Notch1 Neurogenic locus notch homolog protein 1, Mus musculus

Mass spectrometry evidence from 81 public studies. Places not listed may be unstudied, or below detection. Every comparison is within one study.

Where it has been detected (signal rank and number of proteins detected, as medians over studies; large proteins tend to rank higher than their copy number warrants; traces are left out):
amniotic fluid [no. 360 of 530 (1 study)]
T-cell blasts [no. 1000 of 4100 (1 study)]
cerebrospinal fluid [no. 1400 of 2100 (2 studies, 1300 to 1500)]
liver sinusoidal endothelial cells [no. 2800 of 6500 (1 study)]
T cells [no. 3000 of 7400 (1 study)]
bEnd.3 cells [no. 2600 of 5300 (2 studies, 2500 to 2600)]
Th2 cells [no. 3000 of 7200 (2 studies, 2500 to 3400)]
anterior presomitic mesoderm [no. 3100 of 7500 (1 study)]
lymph node T cells [no. 3100 of 7000 (1 study)]
liver [no. 3100 of 6600 (7 studies, 200 to 7200)]
somites [no. 3400 of 7500 (1 study)]
induced regulatory T cells [no. 2400 of 3800 (1 study)]
pancreatic cancer cells [no. 3400 of 7100 (1 study)]
activated CD4+ T cells [no. 2700 of 4600 (2 studies, 2500 to 3000)]
cytotoxic T cells [no. 3400 of 6700 (4 studies, 2500 to 4100)]
posterior presomitic mesoderm [no. 3700 of 7400 (1 study)]
B cells [no. 3700 of 7500 (1 study)]
spinal cord stem cell cultures [no. 3000 of 4900 (1 study)]
podocytes [no. 3700 of 7400 (1 study)]
primary myoblasts [no. 2800 of 4100 (1 study)]
glomerulus [no. 3900 of 7400 (2 studies, 3500 to 4300)]
subcutaneous adipose tissue [no. 4400 of 8700 (1 study)]
CD8+ T cells [no. 3900 of 6800 (7 studies, 2200 to 4600)]
visceral adipose tissue [no. 4500 of 8700 (1 study)]
kidney glomerulus [no. 4500 of 8800 (1 study)]
cortical neurons [no. 3600 of 5400 (1 study)]
mIMCD3 cells [no. 3600 of 5400 (1 study)]
bone marrow-derived macrophages [no. 4300 of 7200 (2 studies, 4000 to 4500)]
glomeruli [no. 5100 of 9700 (1 study)]
intestine [no. 4700 of 8000 (1 study)]
cardiac outflow tract [no. 4100 of 6200 (1 study)]
brown adipose tissue [no. 4700 of 7900 (1 study)]
fibroblasts [no. 5000 of 7900 (1 study)]
striatum [no. 5300 of 8800 (1 study)]
CD4+ T cells [no. 5000 of 7500 (2 studies, 4700 to 5200)]
ML-1 cells [no. 4800 of 7000 (1 study)]
embryonic fibroblasts [no. 5300 of 8200 (3 studies, 3900 to 5500)]
lung [no. 6100 of 9100 (2 studies, 5900 to 6300)]
brain [no. 6500 of 9900 (1 study)]

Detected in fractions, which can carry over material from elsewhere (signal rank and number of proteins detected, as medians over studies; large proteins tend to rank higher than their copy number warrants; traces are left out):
TKE2 cells, extracellular vesicles [no. 58 of 1200 (1 study)]
dermal microvascular endothelial cells, extracellular vesicles [no. 180 of 3300 (1 study)]
T-cell blasts, exosomes [no. 210 of 3100 (1 study)]
cytotoxic T cells, extracellular vesicles [no. 180 of 1500 (1 study)]
brain endothelial cells, extracellular vesicles [no. 560 of 4900 (1 study)]
T-cell blasts, T-cell immunological synaptosomes [no. 500 of 3300 (1 study)]
liver, cytoplasm [no. 1900 of 6600 (1 study)]

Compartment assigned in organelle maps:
plasma membrane [liver, E14TG2a cells]

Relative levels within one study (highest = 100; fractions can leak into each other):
fractions of 4T1 cells: small extracellular vesicles 100, motile vesicles 29, 2800 g pellet 28, blebbisomes 19, down to large extracellular vesicles 13

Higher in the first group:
TLR9 ligand added vs none, in wild-type B cells stimulated with anti-IgM and anti-CD40 [splenic CD23+ B cells from mice, purified and stimulated in vitro]: 2.5× (n=4)
TLR9 ligand added vs none, in Rock1 knockout B cells stimulated with anti-IgM and anti-CD40 [splenic CD23+ B cells from mice, purified and stimulated in vitro]: 2.5× (n=4)
anti-CD40 + IL-4 (40 h) vs naive [B cells purified from lymph nodes of adult C57BL/6 mice]: quantified only in CD40 + IL-4 (n=3)
LPS (10 ng/ml, 24 h) vs untreated [bone marrow-derived macrophages differentiated in vitro with M-CSF from C57BL/6J mice]: 2.7× (n=4)
CD3/CD28 activation for 24 h vs non-stimulated, empty vector [primary CD4+ T cells from mice transduced with an empty vector]: 2.6× (n=4)
CD3/CD28 activation for 48 h vs non-stimulated, empty vector [primary CD4+ T cells from mice transduced with an empty vector]: 3.1× (n=4)
CD3/CD28 stimulation for 48 h vs not stimulated, Foxk1 knockout [CD8+ T cells from wild-type mice]: 6.3× (n=4)
4.5 h anti-CD3 restimulation vs IL-2 only, wild type [in vitro activated cytotoxic T lymphocytes from mouse, maintained in IL-2]: 1.5× (n=4)
CYLD-deficient vs wild-type, day 3 of reprogramming [mouse embryonic fibroblasts and early iPSC colonies during reprogramming with Yamanaka factors]: 1.7× (n=3)
ischemia-reperfusion injury vs sham, both on control diet [kidney of male mice]: 2× (n=3)
p62 S351A knock-in vs p62 wild type, both with hepatocyte Atg7 knockout [cytoplasmic fraction of livers from 3-month-old C57BL/6 mice]: 35×
p62 T352A knock-in vs p62 wild type, both with hepatocyte Atg7 knockout [cytoplasmic fraction of livers from 3-month-old C57BL/6 mice]: 38×
Neisseria OMVs (50 µg/mL, 24 h) vs PBS [mouse macrophages in culture]: 3× (n=3)
CpG vs mock [MutuDC dendritic cell line from mouse]: quantified only in CpG (n=3)
IL-1β and IL-23 (psoriatic) vs IL-7 alone (homeostatic) [in vitro-expanded IL-17-producing γδ T cells from mouse lymph nodes]: 2.5× (n=12)

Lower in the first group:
Usp30 knockout vs wild type, both restimulated with anti-CD3 for 4.5 h [in vitro activated cytotoxic T lymphocytes from mouse, maintained in IL-2]: 1.6× (n=4)
cycloheximide vs none, during 4.5 h anti-CD3 restimulation, wild type [in vitro activated cytotoxic T lymphocytes from mouse, maintained in IL-2]: 2.9× (n=4)
cycloheximide vs none, during 4.5 h anti-CD3 restimulation, Usp30 knockout [in vitro activated cytotoxic T lymphocytes from mouse, maintained in IL-2]: 2.1× (n=4)
day 3 vs day 0 of reprogramming, wild-type [mouse embryonic fibroblasts and early iPSC colonies during reprogramming with Yamanaka factors]: 3.1× (n=3)
day 3 vs day 0 of reprogramming, CYLD-deficient [mouse embryonic fibroblasts and early iPSC colonies during reprogramming with Yamanaka factors]: 1.7× (n=3)
Elp3 knockout vs control, both with 50 nM rapamycin [mouse EPP2 pancreatic cancer cells with doxycycline-induced Cas9]: 2.6× (n=5)
50 nM rapamycin (40 h) vs DMSO in Elp3 knockout cells [mouse EPP2 pancreatic cancer cells with doxycycline-induced Cas9]: 2.2× (n=5)
medium from Atg7 knockout adipocytes vs medium from wild type adipocytes, both on high-fat diet [medium conditioned for 24 h by gonadal white adipose tissue adipocytes from high-fat-diet-fed mice]: 2.2× (n=4)
Foxn1 overexpression vs GFP control, both in normoxia [cultured mouse keratinocytes co-cultured with dermal fibroblasts]: 1.5×
hepatocyte-specific Atg7 knockout vs control [cytoplasmic fraction of livers from 3-month-old C57BL/6 mice]: 59×
MARCH1 overexpression vs control vector [cell-surface proteins captured from mouse M1 myeloid leukemia cells]: 1.9× (n=5)
IgE and IL-33 vs untreated [cultured primary mouse mast cells]: 2.4× (n=4)
IgE, IL-4 and IL-33 vs untreated [cultured primary mouse mast cells]: 1.5× (n=4)
24 h 2D culture of primary hepatocytes vs whole liver [primary hepatocytes isolated from liver of adult male C57BL/6NTac mice and 2D-cultured vs liver of adult male C57BL/6NTac mice]: quantified only in Liver (n=8)
ERK inhibitor (24 h) vs DMSO [primary myoblasts isolated from mouse gastrocnemius muscle and expanded in culture]: quantified only in DMSO control (n=3)

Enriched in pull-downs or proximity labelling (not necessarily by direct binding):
astrocyte TurboID pull-down vs tdTomato control pull-down, both PBS-injected [streptavidin pull-downs of biotinylated proteins from cortex of adult mice with astrocyte-specific AAV expression]: quantified only in TurboID PBS (n=3)
astrocyte TurboID pull-down vs tdTomato control pull-down, both LPS-injected [streptavidin pull-downs of biotinylated proteins from cortex of adult mice with astrocyte-specific AAV expression]: quantified only in TurboID LPS (n=3)
FZD4-BioID pull-down vs GFP-BioID pull-down [streptavidin pull-downs of V5-FZD4-BioID from mouse bEnd.3 brain endothelial cells vs streptavidin pull-downs of GFP-BioID from mouse bEnd.3 brain endothelial cells]: 100× (n=2)
biotin-labelled p300 proximity pull-down vs no-biotin control [streptavidin pull-downs from mouse gastruloids expressing a p300 proximity-labelling fusion]: quantified only in Plus biotin (n=3)

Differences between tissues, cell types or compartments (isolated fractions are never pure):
MoVes vs small EVs [extracellular vesicles from mouse 4T1 breast cancer cells]: 3.1× lower (n=3)
MoVes vs large EVs [extracellular vesicles from mouse 4T1 breast cancer cells]: 1.9× higher (n=3)
kidney vs liver, ZT4 [Mus musculus nuclear extract]: 1.9× lower (n=3)
kidney vs liver, ZT7 [Mus musculus nuclear extract]: 3.1× lower (n=3)
somites vs anterior PSM at timepoint 1 [Mus musculus]: 1.7× lower (n=4)
somites vs anterior PSM at timepoint 2 [Mus musculus]: 1.7× lower (n=4)
TIS vs parental cell lysate [Mus musculus T-cell blasts]: 4.1× higher (n=3)
exosomes vs parental cell lysate [Mus musculus T-cell blasts]: 18× higher (n=3)
TIS vs parental cell lysate [Mus musculus T-cell blasts]: 4.8× higher (n=3)
exosomes vs parental cell lysate [Mus musculus T-cell blasts]: 4.5× higher (n=3)